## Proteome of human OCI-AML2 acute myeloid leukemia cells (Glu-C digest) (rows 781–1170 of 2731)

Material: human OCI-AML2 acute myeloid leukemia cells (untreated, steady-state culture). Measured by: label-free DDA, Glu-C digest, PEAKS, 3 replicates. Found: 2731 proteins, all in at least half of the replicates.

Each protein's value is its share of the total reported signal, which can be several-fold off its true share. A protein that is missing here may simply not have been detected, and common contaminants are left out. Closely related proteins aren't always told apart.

| rank | gene name | protein id | share (ppm) | detected in |
| --- | --- | --- | --- | --- |
| 781 | HUWE1 | Q7Z6Z7 | 160 | 3/3 |
| 782 | GBE1 | Q04446 | 160 | 3/3 |
| 783 | RAB10 | P61026 | 160 | 2/3 |
| 784 | HK1 | P19367 | 160 | 3/3 |
| 785 | PDCD4 | Q53EL6 | 160 | 3/3 |
| 786 | PSMA4 | P25789 | 160 | 2/3 |
| 787 | ECPAS | Q5VYK3 | 160 | 3/3 |
| 788 | ARF1 | P84077 | 160 | 2/3 |
| 789 | TIMM8A | O60220 | 160 | 3/3 |
| 790 | KDM1A | O60341 | 160 | 3/3 |
| 791 | ARPP19 | P56211 | 160 | 3/3 |
| 792 | MACROH2A1 | O75367 | 160 | 3/3 |
| 793 | PIH1D1 | Q9NWS0 | 160 | 2/3 |
| 794 | SRSF4 | Q08170 | 160 | 3/3 |
| 795 | TMX3 | Q96JJ7 | 160 | 3/3 |
| 796 | STK4 | Q13043 | 160 | 3/3 |
| 797 | CHORDC1 | Q9UHD1 | 160 | 2/3 |
| 798 | KIF2C | Q99661 | 160 | 3/3 |
| 799 | HDAC2 | Q92769 | 160 | 2/3 |
| 800 | AK3 | Q9UIJ7 | 160 | 3/3 |
| 801 | KIF11 | P52732 | 160 | 3/3 |
| 802 | HCCS | P53701 | 160 | 3/3 |
| 803 | PGM2 | Q96G03 | 160 | 3/3 |
| 804 | MRPL4 | Q9BYD3 | 160 | 3/3 |
| 805 | CARHSP1 | Q9Y2V2 | 160 | 3/3 |
| 806 | TAOK3 | Q9H2K8 | 160 | 3/3 |
| 807 | NDUFA5 | Q16718 | 160 | 2/3 |
| 808 | SNRNP40 | Q96DI7 | 160 | 3/3 |
| 809 | NUDT21 | O43809 | 160 | 2/3 |
| 810 | EIF3D | O15371 | 160 | 3/3 |
| 811 | ARID3A | Q99856 | 160 | 3/3 |
| 812 | RB1 | P06400 | 160 | 3/3 |
| 813 | CYBB | P04839 | 160 | 2/3 |
| 814 | PPIF | P30405 | 160 | 2/3 |
| 815 | TUBB6 | Q9BUF5 | 160 | 3/3 |
| 816 | RPL22 | P35268 | 160 | 2/3 |
| 817 | NDUFV3 | P56181 | 150 | 3/3 |
| 818 | ABCB10 | Q9NRK6 | 150 | 3/3 |
| 819 | FARSA | Q9Y285 | 150 | 3/3 |
| 820 | DDX23 | Q9BUQ8 | 150 | 3/3 |
| 821 | SSBP1 | Q04837 | 150 | 2/3 |
| 822 | NIBAN1 | Q9BZQ8 | 150 | 3/3 |
| 823 | ABCE1 | P61221 | 150 | 3/3 |
| 824 | TIMM9 | Q9Y5J7 | 150 | 3/3 |
| 825 | RTRAF | Q9Y224 | 150 | 2/3 |
| 826 | TMED2 | Q15363 | 150 | 2/3 |
| 827 | STRAP | Q9Y3F4 | 150 | 2/3 |
| 828 | EIF1 | P41567 | 150 | 2/3 |
| 829 | NIT2 | Q9NQR4 | 150 | 3/3 |
| 830 | S100A6 | P06703 | 150 | 2/3 |
| 831 | VPS35 | Q96QK1 | 150 | 3/3 |
| 832 | DNAJB11 | Q9UBS4 | 150 | 2/3 |
| 833 | GPS1 | Q13098 | 150 | 3/3 |
| 834 | AFG3L2 | Q9Y4W6 | 150 | 3/3 |
| 835 | ANXA7 | P20073 | 150 | 3/3 |
| 836 | FRG1 | Q14331 | 150 | 2/3 |
| 837 | DARS2 | Q6PI48 | 150 | 3/3 |
| 838 | POLR2B | P30876 | 150 | 3/3 |
| 839 | EHD1 | Q9H4M9 | 150 | 3/3 |
| 840 | DOCK8 | Q8NF50 | 150 | 3/3 |
| 841 | ELOC | Q15369 | 150 | 3/3 |
| 842 | NOC4L | Q9BVI4 | 150 | 2/3 |
| 843 | NAT10 | Q9H0A0 | 150 | 3/3 |
| 844 | PPP5C | P53041 | 150 | 3/3 |
| 845 | ZC3H15 | Q8WU90 | 150 | 3/3 |
| 846 | TBL1XR1 | Q9BZK7 | 150 | 3/3 |
| 847 | NOL7 | Q9UMY1 | 150 | 2/3 |
| 848 | NDUFB9 | Q9Y6M9 | 150 | 2/3 |
| 849 | NUDT1 | P36639 | 140 | 2/3 |
| 850 | DIS3 | Q9Y2L1 | 140 | 3/3 |
| 851 | ASNS | P08243 | 140 | 2/3 |
| 852 | SART1 | O43290 | 140 | 3/3 |
| 853 | ARPC5 | O15511 | 140 | 2/3 |
| 854 | HEBP2 | Q9Y5Z4 | 140 | 3/3 |
| 855 | PSMD1 | Q99460 | 140 | 3/3 |
| 856 | COIL | P38432 | 140 | 3/3 |
| 857 | NUDCD3 | Q8IVD9 | 140 | 3/3 |
| 858 | ATP2A3 | Q93084 | 140 | 3/3 |
| 859 | NUP54 | Q7Z3B4 | 140 | 3/3 |
| 860 | SEL1L | Q9UBV2 | 140 | 3/3 |
| 861 | CPSF3 | Q9UKF6 | 140 | 3/3 |
| 862 | NAPRT | Q6XQN6 | 140 | 3/3 |
| 863 | EIF3M | Q7L2H7 | 140 | 2/3 |
| 864 | LSM7 | Q9UK45 | 140 | 2/3 |
| 865 | TOE1 | Q96GM8 | 140 | 3/3 |
| 866 | EXOSC2 | Q13868 | 140 | 3/3 |
| 867 | CSK | P41240 | 140 | 3/3 |
| 868 | ST13 | P50502 | 140 | 2/3 |
| 869 | HDLBP | Q00341 | 140 | 3/3 |
| 870 | SMARCB1 | Q12824 | 140 | 3/3 |
| 871 | QKI | Q96PU8 | 140 | 2/3 |
| 872 | CHERP | Q8IWX8 | 140 | 3/3 |
| 873 | MRPS23 | Q9Y3D9 | 140 | 3/3 |
| 874 | RAD21 | O60216 | 140 | 2/3 |
| 875 | PSMD5 | Q16401 | 140 | 3/3 |
| 876 | IRF2BP1 | Q8IU81 | 140 | 3/3 |
| 877 | EIF3E | P60228 | 140 | 3/3 |
| 878 | TFRC | P02786 | 140 | 3/3 |
| 879 | FAM120A | Q9NZB2 | 140 | 3/3 |
| 880 | BOD1L1 | Q8NFC6 | 140 | 3/3 |
| 881 | VRK1 | Q99986 | 140 | 3/3 |
| 882 | CUL3 | Q13618 | 140 | 3/3 |
| 883 | CTPS1 | P17812 | 140 | 3/3 |
| 884 | NENF | Q9UMX5 | 140 | 2/3 |
| 885 | NUTF2 | P61970 | 140 | 3/3 |
| 886 | SNAP23 | O00161 | 140 | 3/3 |
| 887 | CWC22 | Q9HCG8 | 140 | 3/3 |
| 888 | SCAF11 | Q99590 | 140 | 3/3 |
| 889 | ZMPSTE24 | O75844 | 140 | 3/3 |
| 890 | PSMA1 | P25786 | 140 | 2/3 |
| 891 | VPS4B | O75351 | 140 | 3/3 |
| 892 | IDE | P14735 | 140 | 3/3 |
| 893 | ATP6V1B2 | P21281 | 140 | 2/3 |
| 894 | TMED9 | Q9BVK6 | 140 | 3/3 |
| 895 | LAP3 | P28838 | 140 | 3/3 |
| 896 | RCOR3 | Q9P2K3 | 140 | 3/3 |
| 897 | CNBP | P62633 | 130 | 2/3 |
| 898 | SUGT1 | Q9Y2Z0 | 130 | 2/3 |
| 899 | THOC2 | Q8NI27 | 130 | 3/3 |
| 900 | AKR1A1 | P14550 | 130 | 2/3 |
| 901 | SEC16A | O15027 | 130 | 3/3 |
| 902 | CWC27 | Q6UX04 | 130 | 3/3 |
| 903 | SUMO1 | P63165 | 130 | 3/3 |
| 904 | CDK5RAP3 | Q96JB5 | 130 | 2/3 |
| 905 | AGA | P20933 | 130 | 2/3 |
| 906 | RNF20 | Q5VTR2 | 130 | 3/3 |
| 907 | SAFB2 | Q14151 | 130 | 3/3 |
| 908 | FAF2 | Q96CS3 | 130 | 3/3 |
| 909 | THOP1 | P52888 | 130 | 3/3 |
| 910 | NSDHL | Q15738 | 130 | 3/3 |
| 911 | CBL | P22681 | 130 | 3/3 |
| 912 | ARHGAP45 | Q92619 | 130 | 3/3 |
| 913 | RPP30 | P78346 | 130 | 2/3 |
| 914 | PDXDC1 | Q6P996 | 130 | 3/3 |
| 915 | ACBD3 | Q9H3P7 | 130 | 3/3 |
| 916 | VPS26A | O75436 | 130 | 3/3 |
| 917 | COX6C | P09669 | 130 | 3/3 |
| 918 | CIAPIN1 | Q6FI81 | 130 | 3/3 |
| 919 | SLIRP | Q9GZT3 | 130 | 3/3 |
| 920 | GRWD1 | Q9BQ67 | 130 | 3/3 |
| 921 | IDH3G | P51553 | 130 | 2/3 |
| 922 | PGLS | O95336 | 130 | 2/3 |
| 923 | BID | P55957 | 130 | 2/3 |
| 924 | RHOG | P84095 | 130 | 2/3 |
| 925 | PREP | P48147 | 130 | 2/3 |
| 926 | IFI16 | Q16666 | 130 | 3/3 |
| 927 | SSR1 | P43307 | 130 | 2/3 |
| 928 | TIMM44 | O43615 | 130 | 2/3 |
| 929 | DNAJC3 | Q13217 | 120 | 3/3 |
| 930 | CT45A10 | P0DMU9 | 120 | 3/3 |
| 931 | RPUSD2 | Q8IZ73 | 120 | 3/3 |
| 932 | CASP1 | P29466 | 120 | 3/3 |
| 933 | SRP19 | P09132 | 120 | 3/3 |
| 934 | CCDC12 | Q8WUD4 | 120 | 2/3 |
| 935 | NPTN | Q9Y639 | 120 | 3/3 |
| 936 | POP1 | Q99575 | 120 | 3/3 |
| 937 | ERMP1 | Q7Z2K6 | 120 | 3/3 |
| 938 | MYO1F | O00160 | 120 | 3/3 |
| 939 | TP53BP1 | Q12888 | 120 | 3/3 |
| 940 | AP2B1 | P63010 | 120 | 3/3 |
| 941 | UBA5 | Q9GZZ9 | 120 | 3/3 |
| 942 | IGBP1 | P78318 | 120 | 3/3 |
| 943 | UGGT1 | Q9NYU2 | 120 | 2/3 |
| 944 | PRPF3 | O43395 | 120 | 3/3 |
| 945 | WBP4 | O75554 | 120 | 3/3 |
| 946 | BAZ1B | Q9UIG0 | 120 | 2/3 |
| 947 | PRRC1 | Q96M27 | 120 | 3/3 |
| 948 | CCDC43 | Q96MW1 | 120 | 2/3 |
| 949 | SCAMP2 | O15127 | 120 | 3/3 |
| 950 | TXN2 | Q99757 | 120 | 2/3 |
| 951 | METTL3 | Q86U44 | 120 | 2/3 |
| 952 | NUP93 | Q8N1F7 | 120 | 2/3 |
| 953 | ARHGEF1 | Q92888 | 120 | 3/3 |
| 954 | ALDH5A1 | P51649 | 120 | 3/3 |
| 955 | TM9SF2 | Q99805 | 120 | 3/3 |
| 956 | CKAP5 | Q14008 | 120 | 3/3 |
| 957 | PCYT1A | P49585 | 120 | 3/3 |
| 958 | PNPT1 | Q8TCS8 | 120 | 3/3 |
| 959 | NDUFB11 | Q9NX14 | 120 | 3/3 |
| 960 | RP2 | O75695 | 120 | 3/3 |
| 961 | SRSF6 | Q13247 | 120 | 3/3 |
| 962 | SREK1 | Q8WXA9 | 120 | 2/3 |
| 963 | ELAC2 | Q9BQ52 | 120 | 3/3 |
| 964 | PHF3 | Q92576 | 120 | 3/3 |
| 965 | ZFR | Q96KR1 | 120 | 2/3 |
| 966 | SLC16A3 | O15427 | 120 | 3/3 |
| 967 | EPB41L2 | O43491 | 110 | 2/3 |
| 968 | ATP5F1E | P56381 | 110 | 2/3 |
| 969 | SELENOH | Q8IZQ5 | 110 | 3/3 |
| 970 | MRPS17 | Q9Y2R5 | 110 | 3/3 |
| 971 | WDR46 | O15213 | 110 | 3/3 |
| 972 | DDX50 | Q9BQ39 | 110 | 3/3 |
| 973 | ZMAT2 | Q96NC0 | 110 | 3/3 |
| 974 | GLG1 | Q92896 | 110 | 3/3 |
| 975 | ACSL3 | O95573 | 110 | 3/3 |
| 976 | UQCRC2 | P22695 | 110 | 3/3 |
| 977 | PSPH | P78330 | 110 | 3/3 |
| 978 | RNASEH2B | Q5TBB1 | 110 | 3/3 |
| 979 | XPO5 | Q9HAV4 | 110 | 3/3 |
| 980 | SEC24C | P53992 | 110 | 3/3 |
| 981 | FDPS | P14324 | 110 | 2/3 |
| 982 | ACSS1 | Q9NUB1 | 110 | 3/3 |
| 983 | DNAJB1 | P25685 | 110 | 2/3 |
| 984 | ZW10 | O43264 | 110 | 3/3 |
| 985 | PABPN1 | Q86U42 | 110 | 2/3 |
| 986 | IGSF8 | Q969P0 | 110 | 2/3 |
| 987 | MKI67 | P46013 | 110 | 3/3 |
| 988 | PUM3 | Q15397 | 110 | 2/3 |
| 989 | RBMX | P38159 | 110 | 3/3 |
| 990 | RFC1 | P35251 | 110 | 3/3 |
| 991 | GRB2 | P62993 | 110 | 2/3 |
| 992 | DCPS | Q96C86 | 110 | 3/3 |
| 993 | SSNA1 | O43805 | 110 | 3/3 |
| 994 | LSM4 | Q9Y4Z0 | 110 | 3/3 |
| 995 | PPP1R9B | Q96SB3 | 110 | 3/3 |
| 996 | FUS | P35637 | 110 | 3/3 |
| 997 | SEPTIN7 | Q16181 | 110 | 3/3 |
| 998 | NDUFAF3 | Q9BU61 | 110 | 3/3 |
| 999 | NAMPT | P43490 | 110 | 3/3 |
| 1000 | BOP1 | Q14137 | 110 | 3/3 |
| 1001 | ALDOC | P09972 | 110 | 3/3 |
| 1002 | UBR7 | Q8N806 | 110 | 3/3 |
| 1003 | WAS | P42768 | 110 | 2/3 |
| 1004 | GOT1 | P17174 | 110 | 3/3 |
| 1005 | ETF1 | P62495 | 110 | 3/3 |
| 1006 | OXSR1 | O95747 | 110 | 2/3 |
| 1007 | PALS2 | Q9NZW5 | 110 | 3/3 |
| 1008 | RPA3 | P35244 | 110 | 2/3 |
| 1009 | PSMD13 | Q9UNM6 | 110 | 3/3 |
| 1010 | ABCF3 | Q9NUQ8 | 110 | 3/3 |
| 1011 | DPYSL4 | O14531 | 110 | 2/3 |
| 1012 | HMGN3 | Q15651 | 110 | 3/3 |
| 1013 | IKBKB | O14920 | 110 | 3/3 |
| 1014 | AHCTF1 | Q8WYP5 | 110 | 3/3 |
| 1015 | HEATR1 | Q9H583 | 110 | 3/3 |
| 1016 | LPCAT2 | Q7L5N7 | 110 | 3/3 |
| 1017 | TXLNG | Q9NUQ3 | 100 | 3/3 |
| 1018 | SDAD1 | Q9NVU7 | 100 | 3/3 |
| 1019 | OSTF1 | Q92882 | 100 | 3/3 |
| 1020 | AKAP1 | Q92667 | 100 | 3/3 |
| 1021 | CDA | P32320 | 100 | 2/3 |
| 1022 | TOMM22 | Q9NS69 | 100 | 2/3 |
| 1023 | POLR1D | P0DPB6 | 100 | 2/3 |
| 1024 | SPN | P16150 | 100 | 3/3 |
| 1025 | EDF1 | O60869 | 100 | 2/3 |
| 1026 | RBM28 | Q9NW13 | 100 | 2/3 |
| 1027 | NTPCR | Q9BSD7 | 100 | 2/3 |
| 1028 | ITGA5 | P08648 | 100 | 3/3 |
| 1029 | LDHA | P00338 | 100 | 2/3 |
| 1030 | PRMT1 | Q99873 | 100 | 3/3 |
| 1031 | TRIM72 | Q6ZMU5 | 100 | 3/3 |
| 1032 | RACK1 | P63244 | 100 | 2/3 |
| 1033 | APIP | Q96GX9 | 100 | 2/3 |
| 1034 | NDUFS3 | O75489 | 100 | 3/3 |
| 1035 | CEBPD | P49716 | 100 | 2/3 |
| 1036 | RAVER1 | Q8IY67 | 100 | 3/3 |
| 1037 | ETFB | P38117 | 100 | 2/3 |
| 1038 | RPA2 | P15927 | 100 | 2/3 |
| 1039 | SUCLA2 | Q9P2R7 | 100 | 2/3 |
| 1040 | RPL34 | P49207 | 100 | 2/3 |
| 1041 | CNP | P09543 | 100 | 3/3 |
| 1042 | NMT1 | P30419 | 100 | 2/3 |
| 1043 | CDC42BPB | Q9Y5S2 | 100 | 2/3 |
| 1044 | KPNA1 | P52294 | 100 | 3/3 |
| 1045 | TMA16 | Q96EY4 | 100 | 3/3 |
| 1046 | RAF1 | P04049 | 100 | 3/3 |
| 1047 | CAPN1 | P07384 | 100 | 3/3 |
| 1048 | ALDH3A2 | P51648 | 99 | 3/3 |
| 1049 | DNPEP | Q9ULA0 | 99 | 2/3 |
| 1050 | POLDIP3 | Q9BY77 | 98 | 2/3 |
| 1051 | SETD1A | O15047 | 98 | 2/3 |
| 1052 | UBXN7 | O94888 | 98 | 3/3 |
| 1053 | SNX2 | O60749 | 98 | 3/3 |
| 1054 | RPAP3 | Q9H6T3 | 98 | 2/3 |
| 1055 | HMGCS1 | Q01581 | 97 | 3/3 |
| 1056 | PSMB6 | P28072 | 97 | 2/3 |
| 1057 | CLPB | Q9H078 | 97 | 3/3 |
| 1058 | ZC3HAV1L | Q96H79 | 97 | 3/3 |
| 1059 | DCTN1 | Q14203 | 97 | 3/3 |
| 1060 | PFDN1 | O60925 | 96 | 2/3 |
| 1061 | NOL10 | Q9BSC4 | 96 | 2/3 |
| 1062 | EIF3H | O15372 | 96 | 3/3 |
| 1063 | PPP1R10 | Q96QC0 | 96 | 3/3 |
| 1064 | UBE2E2 | Q96LR5 | 95 | 2/3 |
| 1065 | SRSF10 | O75494 | 95 | 2/3 |
| 1066 | AP2A1 | O95782 | 95 | 3/3 |
| 1067 | GET3 | O43681 | 95 | 3/3 |
| 1068 | NDUFA8 | P51970 | 95 | 3/3 |
| 1069 | SYMPK | Q92797 | 94 | 3/3 |
| 1070 | DEF6 | Q9H4E7 | 94 | 2/3 |
| 1071 | TWF2 | Q6IBS0 | 94 | 2/3 |
| 1072 | NDRG2 | Q9UN36 | 94 | 3/3 |
| 1073 | NUDCD1 | Q96RS6 | 93 | 2/3 |
| 1074 | ERGIC3 | Q9Y282 | 93 | 3/3 |
| 1075 | LYRM7 | Q5U5X0 | 93 | 2/3 |
| 1076 | APLP2 | Q06481 | 93 | 2/3 |
| 1077 | CLEC11A | Q9Y240 | 93 | 2/3 |
| 1078 | NRBP1 | Q9UHY1 | 93 | 2/3 |
| 1079 | TMX1 | Q9H3N1 | 93 | 3/3 |
| 1080 | TOMM34 | Q15785 | 93 | 2/3 |
| 1081 | CLPP | Q16740 | 93 | 2/3 |
| 1082 | SIRPB1 | Q5TFQ8 | 93 | 3/3 |
| 1083 | AFG2A | Q8NB90 | 92 | 3/3 |
| 1084 | DOCK10 | Q96BY6 | 92 | 3/3 |
| 1085 | PSMD2 | Q13200 | 92 | 2/3 |
| 1086 | DTD1 | Q8TEA8 | 91 | 2/3 |
| 1087 | MYO1G | B0I1T2 | 91 | 2/3 |
| 1088 | YWHAH | Q04917 | 91 | 3/3 |
| 1089 | NSF | P46459 | 91 | 3/3 |
| 1090 | UFM1 | P61960 | 91 | 2/3 |
| 1091 | LARP4 | Q71RC2 | 90 | 2/3 |
| 1092 | LIG3 | P49916 | 90 | 3/3 |
| 1093 | TIMM10 | P62072 | 90 | 3/3 |
| 1094 | ACAP1 | Q15027 | 90 | 3/3 |
| 1095 | ERP44 | Q9BS26 | 90 | 3/3 |
| 1096 | HMG20A | Q9NP66 | 90 | 3/3 |
| 1097 | SF3B4 | Q15427 | 90 | 3/3 |
| 1098 | ANXA2 | P07355 | 90 | 2/3 |
| 1099 | NANS | Q9NR45 | 90 | 2/3 |
| 1100 | CTNNBL1 | Q8WYA6 | 89 | 3/3 |
| 1101 | TM9SF4 | Q92544 | 89 | 3/3 |
| 1102 | DNTTIP2 | Q5QJE6 | 89 | 3/3 |
| 1103 | MMAB | Q96EY8 | 89 | 3/3 |
| 1104 | COX7A2 | P14406 | 89 | 3/3 |
| 1105 | MTA2 | O94776 | 89 | 3/3 |
| 1106 | IPO9 | Q96P70 | 88 | 3/3 |
| 1107 | POLR2D | O15514 | 88 | 3/3 |
| 1108 | NUBP2 | Q9Y5Y2 | 88 | 3/3 |
| 1109 | MOB1A | Q9H8S9 | 88 | 2/3 |
| 1110 | LSM8 | O95777 | 87 | 2/3 |
| 1111 | NDUFV2 | P19404 | 87 | 2/3 |
| 1112 | TMSB4X | P62328 | 87 | 3/3 |
| 1113 | SGTA | O43765 | 87 | 2/3 |
| 1114 | SLC2A3 | P11169 | 87 | 3/3 |
| 1115 | PTPN1 | P18031 | 87 | 3/3 |
| 1116 | PYCARD | Q9ULZ3 | 87 | 2/3 |
| 1117 | FDXR | P22570 | 87 | 3/3 |
| 1118 | KPNA4 | O00629 | 87 | 2/3 |
| 1119 | CELF2 | O95319 | 86 | 3/3 |
| 1120 | SH3BGRL3 | Q9H299 | 86 | 2/3 |
| 1121 | DHX15 | O43143 | 86 | 3/3 |
| 1122 | AP3S1 | Q92572 | 86 | 3/3 |
| 1123 | OCIAD1 | Q9NX40 | 86 | 2/3 |
| 1124 | SLC16A1 | P53985 | 86 | 3/3 |
| 1125 | TUBG1 | P23258 | 86 | 2/3 |
| 1126 | TIMM50 | Q3ZCQ8 | 85 | 3/3 |
| 1127 | NMD3 | Q96D46 | 85 | 2/3 |
| 1128 | SLC1A4 | P43007 | 85 | 3/3 |
| 1129 | CD2AP | Q9Y5K6 | 85 | 3/3 |
| 1130 | ACOT13 | Q9NPJ3 | 85 | 3/3 |
| 1131 | SAR1B | Q9Y6B6 | 85 | 3/3 |
| 1132 | KPNA2 | P52292 | 85 | 2/3 |
| 1133 | PDXK | O00764 | 84 | 2/3 |
| 1134 | FLOT1 | O75955 | 84 | 2/3 |
| 1135 | RALA | P11233 | 84 | 3/3 |
| 1136 | RPL7L1 | Q6DKI1 | 84 | 2/3 |
| 1137 | PDS5B | Q9NTI5 | 84 | 3/3 |
| 1138 | NUP50 | Q9UKX7 | 84 | 3/3 |
| 1139 | CMTM6 | Q9NX76 | 83 | 3/3 |
| 1140 | SART3 | Q15020 | 83 | 3/3 |
| 1141 | CD2BP2 | O95400 | 83 | 2/3 |
| 1142 | IKZF1 | Q13422 | 83 | 2/3 |
| 1143 | ADD1 | P35611 | 83 | 2/3 |
| 1144 | ANXA6 | P08133 | 82 | 2/3 |
| 1145 | IK | Q13123 | 82 | 2/3 |
| 1146 | CNOT1 | A5YKK6 | 82 | 3/3 |
| 1147 | PPP1R7 | Q15435 | 82 | 2/3 |
| 1148 | SNRPC | P09234 | 82 | 3/3 |
| 1149 | XPNPEP1 | Q9NQW7 | 82 | 3/3 |
| 1150 | NCAPG | Q9BPX3 | 82 | 3/3 |
| 1151 | ISOC2 | Q96AB3 | 82 | 2/3 |
| 1152 | LPXN | O60711 | 81 | 2/3 |
| 1153 | TRIM22 | Q8IYM9 | 81 | 3/3 |
| 1154 | RBM22 | Q9NW64 | 81 | 2/3 |
| 1155 | SLC4A1AP | Q9BWU0 | 81 | 2/3 |
| 1156 | ESD | P10768 | 81 | 2/3 |
| 1157 | TFG | Q92734 | 81 | 2/3 |
| 1158 | BAG2 | O95816 | 80 | 2/3 |
| 1159 | LIG1 | P18858 | 80 | 3/3 |
| 1160 | PPP4R3A | Q6IN85 | 80 | 2/3 |
| 1161 | GPATCH8 | Q9UKJ3 | 80 | 3/3 |
| 1162 | PSMC3IP | Q9P2W1 | 80 | 2/3 |
| 1163 | CPT2 | P23786 | 80 | 3/3 |
| 1164 | SNRPB | P14678 | 80 | 2/3 |
| 1165 | UFC1 | Q9Y3C8 | 80 | 3/3 |
| 1166 | CA2 | P00918 | 80 | 2/3 |
| 1167 | STAM2 | O75886 | 80 | 3/3 |
| 1168 | DOHH | Q9BU89 | 80 | 3/3 |
| 1169 | CPNE3 | O75131 | 80 | 3/3 |
| 1170 | YME1L1 | Q96TA2 | 80 | 3/3 |